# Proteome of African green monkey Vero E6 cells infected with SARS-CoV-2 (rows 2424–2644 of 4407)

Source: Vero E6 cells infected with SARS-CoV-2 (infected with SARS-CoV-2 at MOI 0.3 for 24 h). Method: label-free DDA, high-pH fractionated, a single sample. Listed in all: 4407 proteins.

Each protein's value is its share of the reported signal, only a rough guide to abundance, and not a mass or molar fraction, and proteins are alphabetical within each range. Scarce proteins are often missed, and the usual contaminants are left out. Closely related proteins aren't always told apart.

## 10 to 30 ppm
gene_name,description
A0A0D9R4Q4,Abhydrolase_2 domain-containing protein
A0A0D9R6K0,Pribosyltran_N domain-containing protein
A0A0D9RBN3,Calcyphosin
A0A0D9RCY4,EF-1_beta_acid domain-containing protein
A0A0D9RFY6,Josephin domain-containing protein
A0A0D9RGT8,Proline rich coiled-coil 2C
A0A0D9RVN8,Argininosuccinate synthase
A0A0D9RXI5,Midasin
A0A0D9SCB8,KOW domain-containing protein
A0A0D9SCD2,Pre-mRNA-splicing factor RBM22
ABI2,Abl interactor 2
ACBD5,Acyl-CoA binding domain containing 5
ADAM10,ADAM metallopeptidase domain 10
ADGRL2,Adhesion G protein-coupled receptor L2
AGA,Aspartylglucosaminidase
AGO1,Argonaute RISC component 1
AKAP8L,A-kinase anchoring protein 8 like
ALDH5A1,Succinate-semialdehyde dehydrogenase
ALG5,ALG5 dolichyl-phosphate beta-glucosyltransferase
AMPD2,AMP deaminase
ARFGEF2,ADP ribosylation factor guanine nucleotide exchange factor 2
ARHGAP35,Rho GTPase activating protein 35
ARHGEF2,Rho/Rac guanine nucleotide exchange factor 2
ARMC1,Armadillo repeat-containing protein 1
ASAH1,N-acylsphingosine amidohydrolase 1
ATP13A1,Cation-transporting ATPase
ATP1B3,Sodium/potassium-transporting ATPase subunit beta
ATP2B4,Calcium-transporting ATPase
ATP6AP1,ATPase H+ transporting accessory protein 1
BAG2,BCL2 associated athanogene 2
BCL2L1,BCL2 like 1
BROX,BRO1 domain and CAAX motif containing
BUD31,BUD31 homolog
BYSL,Bystin like
CAMSAP3,Calmodulin regulated spectrin associated protein family member 3
CAPN5,Calpain 5
CC2D1B,Coiled-coil and C2 domain containing 1B
CCDC88A,Coiled-coil domain containing 88A
CCDC9,Coiled-coil domain containing 9
CD109,CD109 molecule
CHMP4A,Charged multivesicular body protein 4A
CLPP,ATP-dependent Clp protease proteolytic subunit
CLU,Clusterin
CNTRL,Centriolin
COPS5,COP9 signalosome subunit 5
COPS7B,COP9 signalosome subunit 7B
CORO7,Coronin
CRNKL1,Crooked neck pre-mRNA splicing factor 1
CUL3,Cullin 3
DCAF13,DDB1 and CUL4 associated factor 13
DERA,Deoxyribose-phosphate aldolase
DGKA,Diacylglycerol kinase
DHCR7,7-dehydrocholesterol reductase
DIDO1,Death inducer-obliterator 1
DMAP1,DNA methyltransferase 1 associated protein 1
ELOA,Elongin A
ELP1,Elongator complex protein 1
EMC3,ER membrane protein complex subunit 3
EMC7,ER membrane protein complex subunit 7
EXOC5,Exocyst complex component 5
FAM136A,Family with sequence similarity 136 member A
FAM20B,FAM20B glycosaminoglycan xylosylkinase
FAM3C,Family with sequence similarity 3 member C
FHOD1,Formin homology 2 domain containing 1
FKBP11,Peptidylprolyl isomerase
GCC2,GRIP and coiled-coil domain containing 2
GCLC,Glutamate-cysteine ligase catalytic subunit
GEMIN5,Gem nuclear organelle associated protein 5
GIT1,GIT ArfGAP 1
GLA,Alpha-galactosidase
GON7,GON7 subunit of KEOPS complex
GPRC5C,G protein-coupled receptor class C group 5 member C
GPX8,Glutathione peroxidase
GSK3B,Glycogen synthase kinase 3 beta
HBS1L,HBS1 like translational GTPase
HEATR5B,HEAT repeat containing 5B
HEBP1,Heme binding protein 1
HELZ2,Helicase with zinc finger 2
HGH1,HGH1 homolog
HLA-E,"Major histocompatibility complex, class I, E"
HTT,Huntingtin
IGBP1,Immunoglobulin binding protein 1
ILVBL,IlvB acetolactate synthase like
IMPAD1,Inositol monophosphatase domain containing 1
IPO4,Importin 4
IRF2BP2,Interferon regulatory factor 2 binding protein 2
ISG15,ISG15 ubiquitin like modifier
ISOC1,Isochorismatase domain containing 1
ITSN1,Intersectin 1
JPT1,Jupiter microtubule associated homolog 1
KDM3B,Lysine demethylase 3B
KIF3A,Kinesin-like protein
KLC4,Kinesin light chain 4
KPNA1,Importin subunit alpha
KPNA3,Importin subunit alpha
KYNU,Kynureninase
LAMTOR4,"Late endosomal/lysosomal adaptor, MAPK and MTOR activator 4"
LEMD3,LEM domain containing 3
LMCD1,LIM and cysteine rich domains 1
LONP2,"Lon protease homolog 2, peroxisomal"
LRRFIP2,LRR binding FLII interacting protein 2
LYRM4,LYR motif containing 4
MCEE,Methylmalonyl-CoA epimerase
METTL9,Methyltransferase like 9
MITD1,Microtubule interacting and trafficking domain containing 1
MMUT,Methylmalonyl-CoA mutase
MNAT1,CDK-activating kinase assembly factor MAT1
MRPL10,Mitochondrial ribosomal protein L10
MRPL21,Mitochondrial ribosomal protein L21
MRPL41,Mitochondrial ribosomal protein L41
MRPL51,Mitochondrial ribosomal protein L51
MRPS24,Mitochondrial ribosomal protein S24
MRPS25,Mitochondrial ribosomal protein S25
MXRA7,Matrix remodeling associated 7
NAA30,"N(alpha)-acetyltransferase 30, NatC catalytic subunit"
NAPG,NSF attachment protein gamma
NDUFV3,NADH:ubiquinone oxidoreductase subunit V3
NEK9,NIMA related kinase 9
NELFA,Negative elongation factor complex member A
NELFE,Negative elongation factor complex member E
NF1,Neurofibromin 1
NFKB2,Nuclear factor kappa B subunit 2
NHLRC2,NHL repeat containing 2
NIPSNAP3A,Nipsnap homolog 3A
NLE1,Notchless homolog 1
NMNAT1,Nicotinamide-nucleotide adenylyltransferase
NOB1,RNA-binding protein NOB1
NOP10,NOP10 ribonucleoprotein
NPC1,NPC intracellular cholesterol transporter 1
NT5DC3,5-nucleotidase domain containing 3
NUP85,Nuclear pore complex protein Nup85
OSTF1,Osteoclast stimulating factor 1
PAF1,"PAF1 homolog, Paf1/RNA polymerase II complex component"
PAPOLA,Poly(A) polymerase
PARP4,Poly [ADP-ribose] polymerase
PATL1,"PAT1 homolog 1, processing body mRNA decay factor"
PAWR,Pro-apoptotic WT1 regulator
PCNT,Pericentrin
PELP1,"Proline, glutamate and leucine rich protein 1"
PGM3,Phosphoacetylglucosamine mutase
PGP,Phosphoglycolate phosphatase
PKN1,Protein kinase N1
PKP2,Plakophilin 2
PLCD3,Phosphoinositide phospholipase C
PPA2,inorganic diphosphatase
PPHLN1,Periphilin 1
PPIL1,Peptidyl-prolyl cis-trans isomerase
PPM1F,"Protein phosphatase, Mg2+/Mn2+ dependent 1F"
PRKAA1,Non-specific serine/threonine protein kinase
PRKACA,Protein kinase cAMP-activated catalytic subunit alpha
PRRC1,Proline rich coiled-coil 1
PRRC2B,Proline rich coiled-coil 2B
PTK2,Protein tyrosine kinase 2
PTPA,Serine/threonine-protein phosphatase 2A activator
RAB13,Ras-related protein Rab-13
RAB29,"RAB29, member RAS oncogene family"
RASA1,RAS p21 protein activator 1
RER1,Protein RER1
RHOC,Ras homolog family member C
RING1,Ring finger protein 1
RNMT,mRNA cap guanine-N7 methyltransferase
RRP1B,Ribosomal RNA processing 1B
S100A2,Protein S100
SCAMP4,Secretory carrier-associated membrane protein
SCLY,Selenocysteine lyase
SEC11A,Signal peptidase complex catalytic subunit SEC11
SEC14L3,Uncharacterized protein
SEM1,26S proteasome complex subunit SEM1
SFXN2,Sidoreflexin
SLC12A9,Solute carrier family 12 member 9
SLC27A1,Solute carrier family 27 member 1
SLC8A1,Solute carrier family 8 member A1
SMARCB1,SWI/SNF-related matrix-associated actin-dependent regulator of chromatin subfamily B member 1
SMG1,SMG1 nonsense mediated mRNA decay associated PI3K related kinase
SNF8,Vacuolar-sorting protein SNF8
SNX8,Sorting nexin 8
SP3,Sp3 transcription factor
SPAG1,Sperm associated antigen 1
SRC,Tyrosine-protein kinase
SRSF12,Serine and arginine rich splicing factor 12
STAT2,Signal transducer and activator of transcription
STAT6,Signal transducer and activator of transcription
STK26,Serine/threonine kinase 26
STX12,Syntaxin 12
SURF2,Surfeit 2
TEX10,Testis expressed 10
THNSL2,Threonine synthase like 2
THOC1,THO complex 1
TIA1,TIA1 cytotoxic granule associated RNA binding protein
TM9SF4,Transmembrane 9 superfamily member
TMEM189-UBE2V1,TMEM189-UBE2V1 readthrough
TNPO3,Transportin-3
TOM1L1,Target of myb1 like 1 membrane trafficking protein
TOR1AIP2,Torsin 1A interacting protein 2
TRAPPC3,Trafficking protein particle complex subunit
TRMT1L,tRNA methyltransferase 1 like
TRPM4,Transient receptor potential cation channel subfamily M member 4
TTC38,Tetratricopeptide repeat domain 38
TYMS,Thymidylate synthetase
UCHL5,Ubiquitin carboxyl-terminal hydrolase
UNC93B1,"Unc-93 homolog B1, TLR signaling regulator"
USP19,Ubiquitin specific peptidase 19
UTP3,UTP3 small subunit processome component
UTP4,UTP4 small subunit processome component
VARS2,"Valyl-tRNA synthetase 2, mitochondrial"
VAV2,Vav guanine nucleotide exchange factor 2
VPS13A,Vacuolar protein sorting 13 homolog A
VPS16,Vacuolar protein sorting-associated protein 16 homolog
VPS18,VPS18 core subunit of CORVET and HOPS complexes
WARS2,"Tryptophanyl tRNA synthetase 2, mitochondrial"
WWC1,WW and C2 domain containing 1
XAB2,XPA binding protein 2
XPO7,Exportin 7
XYLB,Xylulokinase
YES1,Tyrosine-protein kinase
YTHDC1,YTH domain containing 1
YTHDC2,YTH domain containing 2
YTHDF2,YTH N6-methyladenosine RNA binding protein 2
ZC3H6,Zinc finger CCCH-type containing 6
ZC3H7B,Zinc finger CCCH-type containing 7B
ZW10,Zw10 kinetochore protein